# nudL Uncharacterized Nudix hydrolase NudL in Escherichia coli [P43337]

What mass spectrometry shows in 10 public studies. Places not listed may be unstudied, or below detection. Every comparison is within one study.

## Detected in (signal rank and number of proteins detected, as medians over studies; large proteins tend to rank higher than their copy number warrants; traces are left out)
* cultured cells: #1300 of 2300 (5 studies, 1100 to 1500)
* cultured cells (Escherichia coli with Escherichia phage hildybeyeler): #1600 of 2400 (1 study)
* biofilm (Proteus mirabilis with Escherichia coli): #3100 of 5300 (1 study)
* biofilm (Proteus mirabilis with Escherichia coli with Enterococcus faecalis): #3300 of 5700 (1 study)

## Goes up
* Resc4 expression vs natural metC expression — soluble fraction of E. coli delta metC cells grown in minimal medium to stationary phase — 1.7x (n=3)

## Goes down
* CP4-57 prophage deletion vs wild type, mid-log in LB — Escherichia coli BW25113 cultures — 1.9x (n=3)
* editing-deficient IleRS vs wild-type IleRS, both with clpB deletion and valine added — Escherichia coli K-12 cells — 1.5x (n=4)
* editing-deficient IleRS vs wild-type IleRS, both with clpB deletion and norvaline added — Escherichia coli K-12 cells — 1.9x (n=4)
* hfq deletion vs wild type — Escherichia coli K-12 MG1655 cells grown in Gutnick minimal medium and nitrogen-starved for 24 h — 1.7x (n=3)